**TRAFD1 (TRAF-type zinc finger domain-containing protein 1) in Homo sapiens (entries 1 to 235 of 470)**

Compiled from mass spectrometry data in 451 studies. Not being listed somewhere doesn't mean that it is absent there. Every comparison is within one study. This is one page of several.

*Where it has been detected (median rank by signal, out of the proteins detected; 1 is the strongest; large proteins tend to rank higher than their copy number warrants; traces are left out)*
* monocyte-derived mature dendritic cells; rank 1000 of 3900 (1 study)
* 2-cell embryo; rank 1300 of 6100 (1 study)
* monocyte-derived mature dendritic cells (Homo sapiens with Human alphaherpesvirus 2); rank 1100 of 3900 (1 study)
* cancer cell lines; rank 1500 of 7300 (1 study)
* mature monocyte-derived dendritic cells (Homo sapiens with human herpesvirus 2); rank 1100 of 3800 (1 study)
* iPSC-derived retinal pigment epithelium; rank 1600 of 7600 (1 study)
* THP-1 cells (Homo sapiens with Mycobacterium marinum); rank 1100 of 3100 (1 study)
* QBI-293 cells; rank 1700 of 7000 (1 study)
* monocyte-derived mature dendritic cells (Homo sapiens with Human alphaherpesvirus 1); rank 1300 of 3900 (1 study)
* OV81.2 cells; rank 1900 of 7200 (1 study)
* JJN-3 cells; rank 2100 of 8400 (1 study)
* RC-K8 cells; rank 2000 of 7800 (1 study)
* keratinocytes; rank 1500 of 4000 (2 studies)
* HFFF-TERT fibroblasts (Homo sapiens with human cytomegalovirus); rank 2000 of 7300 (1 study)
* hematopoietic stem cells; rank 1400 of 3500 (1 study)
* urothelial cells (Homo sapiens with BK polyomavirus); rank 2100 of 7500 (1 study)
* SCC61 cells; rank 1500 of 3300 (1 study)
* urothelial cells; rank 2200 of 7500 (1 study)
* IMR-90 cells; rank 2300 of 7500 (1 study)
* lymphoblastoid cells; rank 1600 of 3600 (2 studies, 1500 to 1700)
* NCI-H1975 cells; rank 2400 of 7900 (1 study)
* MOLT-4 cells; rank 1900 of 5000 (1 study)
* embryoid bodies; rank 2300 of 7200 (1 study)
* colon cancer cells; rank 2100 of 6100 (1 study)
* HEK293T cells (Homo sapiens with Severe acute respiratory syndrome coronavirus 2); rank 2000 of 5200 (1 study)
* Flp-In T-REx 293 cells; rank 2500 of 8300 (1 study)
* HaCaT cells; rank 2500 of 8400 (3 studies, 2300 to 2800)
* pluripotent stem cell-derived neurons; rank 1800 of 4100 (1 study)
* prostate tumor orthograft (Homo sapiens with Mus musculus); rank 1500 of 3000 (1 study)
* mesenchymal stem cells; rank 2400 of 6900 (2 studies, 2000 to 2700)
* trophectoderm-like cells; rank 2700 of 8600 (1 study)
* iPSC-derived myoblasts; rank 2200 of 5700 (1 study)
* A-498 cells; rank 2500 of 7400 (1 study)
* KBM-7 cells; rank 2500 of 7500 (1 study)
* SET-2 cells; rank 2300 of 5900 (1 study)
* T2 cells; rank 2000 of 4700 (1 study)
* MCF7 and T47D cells; rank 2600 of 7400 (1 study)
* cultured adipocytes; rank 2300 of 6000 (1 study)
* platelets; rank 1800 of 3500 (3 studies, 1500 to 2600)
* K562 cells; rank 2400 of 6200 (20 studies, middle half 2100 to 2900)
* SCaBER cells; rank 2300 of 5400 (1 study)
* B cells; rank 2200 of 4900 (2 studies, 340 to 4000)
* Flp-In 293 cells; rank 2800 of 7700 (1 study)
* double-positive cells; rank 2400 of 5800 (1 study)
* monocyte-derived dendritic cells; rank 1500 of 2100 (1 study)
* HaCaT cells (Homo sapiens with Human alphaherpesvirus 1); rank 2400 of 5800 (1 study)
* AC16 cells (Homo sapiens with Severe acute respiratory syndrome coronavirus 2); rank 2100 of 4400 (1 study)
* cortical organoids; rank 2500 of 6100 (1 study)
* embryonic stem cells; rank 3100 of 9300 (2 studies, 2500 to 3700)
* ML-2 cells; rank 2500 of 5800 (1 study)
* OECM-1 cells; rank 2700 of 6700 (1 study)
* right atrium; rank 2400 of 5200 (1 study)
* luminal progenitor cells; rank 2500 of 5800 (1 study)
* JSQ-3 cells; rank 1900 of 3300 (1 study)
* imBMEP-A cells; rank 1900 of 3500 (1 study)
* mature monocyte-derived dendritic cells; rank 2000 of 3800 (1 study)
* H9 embryonic stem cells; rank 2200 of 4600 (1 study)
* monocyte-derived macrophages; rank 2400 of 5000 (6 studies, 1100 to 3100)
* SD-1 cells; rank 2500 of 5700 (1 study)
* CD34+ hematopoietic stem/progenitor cells; rank 2800 of 7000 (1 study)
* OE33 cells; rank 2500 of 5500 (1 study)
* HEL92.1.7 cells; rank 2600 of 5800 (1 study)
* JeKo-1 cells; rank 2500 of 5500 (1 study)
* monocytes; rank 1900 of 3100 (2 studies, 1600 to 2200)
* neurons; rank 2600 of 5800 (1 study)
* T-REx-293 cells; rank 3200 of 8900 (1 study)
* lymphoma cell lines; rank 3300 of 9100 (1 study)
* prostate cancer cells; rank 3200 of 8400 (2 studies, 2200 to 4100)
* RKO cells; rank 2900 of 7000 (3 studies, 2800 to 3300)
* H226 cells; rank 1900 of 3100 (1 study)
* head and neck squamous cell carcinoma tumor; rank 3300 of 9200 (1 study)
* OV231 cells; rank 3000 of 7200 (1 study)
* MD55A3 cells; rank 3100 of 7700 (1 study)
* mature monocyte-derived dendritic cells (Homo sapiens with human herpesvirus 1); rank 2200 of 3800 (1 study)
* LM2 cells; rank 3000 of 7400 (1 study)
* blood platelets; rank 2300 of 4100 (1 study)
* MCF-7 cells; rank 3100 of 7300 (12 studies, middle half 2700 to 3600)
* bronchoalveolar lavage fluid; rank 2400 of 4600 (1 study)
* GAMG cells; rank 3100 of 7400 (1 study)
* iPSC-derived microglia; rank 2900 of 6500 (1 study)
* HFFF-TERT fibroblasts; rank 3000 of 6900 (2 studies, 2400 to 3600)
* medulloblastoma; rank 3300 of 8200 (1 study)
* NALM-6 cells; rank 3300 of 8100 (1 study)
* Ewing sarcoma cells; rank 3100 of 7300 (1 study)
* SCC13 cells; rank 2400 of 4400 (1 study)
* medulloblastoma tumor; rank 3300 of 8300 (1 study)
* NB4 cells; rank 2800 of 6000 (1 study)
* Kasumi-1 cells; rank 2700 of 5200 (2 studies, 2200 to 3100)
* foreskin fibroblasts; rank 3200 of 7200 (1 study)
* HEL cells; rank 2800 of 5500 (1 study)
* LP-1 cells; rank 3400 of 8100 (1 study)
* SK-MEL-147 cells; rank 3300 of 8000 (1 study)
* induced pluripotent stem cells; rank 3300 of 7900 (9 studies, middle half 2400 to 3400)
* tumor pericytes; rank 2800 of 5600 (1 study)
* glioma stem cells; rank 3500 of 8500 (2 studies, 3100 to 3800)
* neutrophils; rank 2700 of 5000 (1 study)
* SK-N-BE(2) cells; rank 3300 of 7600 (1 study)
* K029A cells; rank 3100 of 6600 (1 study)
* Merkel cell carcinoma xenograft tumor (Homo sapiens with Mus musculus); rank 3900 of 11000 (1 study)
* hESC-derived organoids; rank 3200 of 7200 (1 study)
* BeWo b30 cells; rank 2400 of 4000 (1 study)
* A375 cells; rank 3300 of 7400 (4 studies, 2100 to 5300)
* neural progenitor cells; rank 3300 of 7300 (3 studies, 2700 to 3600)
* A549 cells (Homo sapiens with Influenza A virus); rank 3600 of 8800 (2 studies, 3200 to 4000)
* A549-ACE2 cells; rank 2800 of 5100 (1 study)
* HFFF-TERT fibroblasts (Homo sapiens with Vaccinia virus); rank 3200 of 6900 (2 studies, 2500 to 3900)
* bronchial epithelial cells (Homo sapiens with Severe acute respiratory syndrome coronavirus 2); rank 2800 of 5400 (1 study)
* esophagus; rank 3000 of 6000 (1 study)
* OCI-AML3 cells; rank 2800 of 5200 (2 studies, 2300 to 3300)
* SK-OV-3 cells; rank 2400 of 3900 (1 study)
* bronchial epithelial cells (Homo sapiens with Severe acute respiratory syndrome-related coronavirus); rank 2900 of 5400 (1 study)
* EBC-1 cells; rank 2800 of 5000 (2 studies, 2000 to 3500)
* NCI-H929 cells; rank 3600 of 8500 (1 study)
* UT-7 cells; rank 3000 of 5900 (1 study)
* KG-1a cells; rank 3100 of 6000 (1 study)
* renal proximal tubular epithelial cells; rank 3400 of 7500 (1 study)
* sperm; rank 3300 of 6800 (2 studies, 2600 to 3900)
* SUM159PT cells; rank 3400 of 7200 (1 study)
* A431 cells; rank 3500 of 8000 (2 studies, 2900 to 4200)
* bronchial epithelial cells; rank 2900 of 5500 (1 study)
* colon; rank 3000 of 5600 (2 studies, 2800 to 3300)
* A431/CCKBR cells; rank 2400 of 3500 (1 study)
* SIG-M5 cells; rank 3100 of 5800 (1 study)
* MIA PaCa-2 cells; rank 3100 of 6100 (4 studies, 2600 to 4000)
* A549-ACE2 cells (Homo sapiens with Severe acute respiratory syndrome coronavirus 2); rank 2900 of 5200 (1 study)
* SNU-C5 cells (Homo sapiens with Escherichia coli); rank 3900 of 9100 (1 study)
* NCI-H2030 cells; rank 3600 of 7900 (1 study)
* renal proximal tubular epithelial cells (Homo sapiens with BK polyomavirus); rank 3500 of 7500 (1 study)
* MRC-5 cells; rank 3100 of 5900 (1 study)
* PSN1 cells; rank 3900 of 8900 (1 study)
* EOL-1 cells; rank 3100 of 5900 (1 study)
* GSC456 glioblastoma stem cells; rank 3400 of 7000 (1 study)
* HEK293 cells; rank 3400 of 6900 (35 studies, middle half 2500 to 4100)
* cerebral organoids; rank 3600 of 7500 (3 studies, 2900 to 4500)
* induced neurons; rank 3700 of 8100 (2 studies, 3600 to 3800)
* SNU-C5 cells; rank 3700 of 8000 (1 study)
* OCI-Ly1 cells; rank 3700 of 7900 (1 study)
* HEK293T cells; rank 3200 of 5800 (27 studies, middle half 2300 to 4000)
* HMy2.C1R cells; rank 3700 of 7700 (1 study)
* KG-1 cells; rank 3200 of 6000 (1 study)
* dermal fibroblasts; rank 3300 of 6300 (2 studies, 2500 to 4100)
* MV4-11 cells; rank 3400 of 6700 (5 studies, 1700 to 4900)
* HCT116 cells; rank 3700 of 7600 (8 studies, middle half 3300 to 4600)
* OCI-AML2 cells; rank 3100 of 5200 (2 studies, 3000 to 3100)
* SW480 cells; rank 3800 of 8200 (4 studies, 1700 to 5800)
* ME-1 cells; rank 3200 of 5800 (1 study)
* BT40 cells; rank 2900 of 4600 (1 study)
* BLM cells; rank 3700 of 7700 (1 study)
* fibroblasts (Homo sapiens with Murine respirovirus); rank 3600 of 7300 (1 study)
* skin-derived mast cells; rank 2700 of 4100 (1 study)
* kidney tubular epithelial cells; rank 4100 of 9200 (1 study)
* skin; rank 3100 of 5200 (1 study)
* naive pluripotent stem cells; rank 2800 of 4300 (1 study)
* THP-1 macrophages; rank 3100 of 5200 (2 studies, 2500 to 3700)
* choroid plexus organoids; rank 3400 of 6300 (1 study)
* fibroblasts; rank 3700 of 7300 (1 study)
* THP-1 cells; rank 3400 of 6400 (3 studies, 2500 to 4400)
* peripheral blood mononuclear cells; rank 3500 of 6500 (2 studies, 2700 to 4200)
* PC-3 cells; rank 3700 of 7500 (5 studies, 1900 to 5000)
* HEK293A cells; rank 2900 of 4400 (1 study)
* iPSC-derived neuronal cells; rank 3800 of 7600 (1 study)
* HFFF2 cells (Homo sapiens with Human betaherpesvirus 5); rank 3600 of 6800 (1 study)
* MRC-5 cells (Homo sapiens with Simian adenovirus Y25 with Severe acute respiratory syndrome coronavirus 2); rank 3400 of 5900 (1 study)
* HFFF-TERT fibroblasts (Homo sapiens with Human betaherpesvirus 5); rank 3900 of 7800 (1 study)
* nasal epithelium ALI culture; rank 2900 of 4300 (1 study)
* BJ-5ta cells; rank 3500 of 6400 (1 study)
* Jurkat cells; rank 3900 of 7700 (5 studies, 3500 to 5300)
* nasal epithelium ALI culture (Homo sapiens with Severe acute respiratory syndrome coronavirus 2); rank 2900 of 4300 (1 study)
* skin fibroblasts; rank 3600 of 6500 (2 studies, 2600 to 4600)
* MM6 cells; rank 3400 of 5900 (1 study)
* induced hepatocytes; rank 3400 of 5900 (1 study)
* SW620 cells; rank 3800 of 7200 (2 studies, 3000 to 4500)
* MUTZ-3 cells; rank 2900 of 4200 (1 study)
* OPM-2 cells; rank 4000 of 8100 (1 study)
* HEK293 Flp-In cells; rank 4100 of 8400 (1 study)
* U2OS cells; rank 3900 of 7500 (6 studies, 2900 to 6700)
* OCI-AML5 cells; rank 3500 of 5900 (1 study)
* lentoid bodies; rank 4200 of 8700 (1 study)
* colon organoids; rank 3900 of 7500 (1 study)
* EGI-1 cells; rank 3500 of 5800 (1 study)
* pelvis; rank 3400 of 5400 (1 study)
* blood neutrophils; rank 3200 of 4800 (2 studies, 2900 to 3400)
* iPSC-derived midbrain dopaminergic neurons; rank 3800 of 6800 (2 studies, 3600 to 4000)
* midbrain organoids; rank 3700 of 6300 (1 study)
* MDA-MB-468 cells; rank 4300 of 8800 (2 studies, 4100 to 4600)
* iPSC-derived cardiomyocytes; rank 4300 of 8600 (2 studies, 2800 to 5800)
* HFFF2 cells; rank 3800 of 6700 (1 study)
* cholangiocytes; rank 4000 of 7500 (1 study)
* HCCLM3 cells; rank 3600 of 5800 (1 study)
* telencephalic organoids; rank 3600 of 5900 (1 study)
* SNU-423 cells; rank 3800 of 6600 (1 study)
* SK-N-SH cells (Homo sapiens with Severe acute respiratory syndrome coronavirus 2); rank 3200 of 4600 (1 study)
* umbilical vein endothelial cells; rank 3800 of 6500 (1 study)
* CD8+ CAR-T cells; rank 3800 of 6400 (1 study)
* HT-1080 cells; rank 4500 of 8900 (1 study)
* fibroblasts (Homo sapiens with human cytomegalovirus); rank 3900 of 6600 (1 study)
* OVCAR-3 cells; rank 4400 of 8700 (2 studies, 4000 to 4900)
* Caco-2 cells; rank 3700 of 6000 (2 studies, 2900 to 4400)
* pelvis bone marrow; rank 3500 of 5500 (1 study)
* pleura; rank 3600 of 5500 (1 study)
* germinal vesicle oocytes; rank 3700 of 6000 (1 study)
* A549-ACE2 cells (Homo sapiens with Severe acute respiratory syndrome-related coronavirus); rank 3300 of 4800 (1 study)
* skin organoid epidermis; rank 4000 of 7100 (1 study)
* T-ALL cells; rank 4100 of 7500 (1 study)
* lung tumor; rank 4000 of 6800 (2 studies, 3700 to 4200)
* melanoma cells; rank 4200 of 7400 (1 study)
* iPSC-derived astrocytes (Homo sapiens with JC polyomavirus); rank 4200 of 7600 (1 study)
* 22Rv1 cells; rank 3500 of 5200 (7 studies, 1100 to 4900)
* BT-549 cells; rank 4200 of 7500 (1 study)
* liver sinusoidal endothelial cells; rank 4000 of 6800 (1 study)
* PANC-1 cells; rank 4100 of 7200 (4 studies, 2400 to 5000)
* HAP1 cells; rank 4100 of 7100 (7 studies, 3100 to 5300)
* BT-474 cells; rank 4400 of 8000 (2 studies, 3100 to 5600)
* testis; rank 3700 of 5700 (1 study)
* LPS141 cells; rank 4000 of 6600 (1 study)
* Mono-Mac-6 cells; rank 3800 of 6000 (1 study)
* PL-21 cells; rank 3700 of 5700 (1 study)
* Hep3B2.1-7 cells; rank 4000 of 6600 (1 study)
* H1299 cells; rank 4300 of 7500 (2 studies, 4100 to 4400)
* A549 cells (Homo sapiens with Simian adenovirus Y25 with Severe acute respiratory syndrome coronavirus 2); rank 3900 of 6400 (1 study)
* MOLM-13 cells; rank 4300 of 7600 (2 studies, 3300 to 5300)
* soleus muscle; rank 3700 of 5800 (1 study)
* ovarian tumor; rank 4200 of 7300 (3 studies, 4200 to 5400)
* memory T cells; rank 3700 of 5500 (1 study)
* T cells; rank 3600 of 5300 (2 studies, 3500 to 3700)
* A2780 cells; rank 4300 of 7600 (2 studies, 3800 to 4800)
* tumor; rank 3900 of 6200 (1 study)
* cardiac organoids; rank 4000 of 6600 (1 study)
* 1BR3-hTERT cells; rank 4300 of 7400 (1 study)
* vertebra bone marrow; rank 3700 of 5400 (1 study)
* A549 cells; rank 4300 of 7400 (11 studies, middle half 3500 to 5100)
* left atrium; rank 3600 of 5300 (1 study)
* PLB-985 cells; rank 3900 of 5900 (1 study)
* LS1034 cells; rank 4500 of 7900 (1 study)
* DAOY cells; rank 4200 of 7000 (1 study)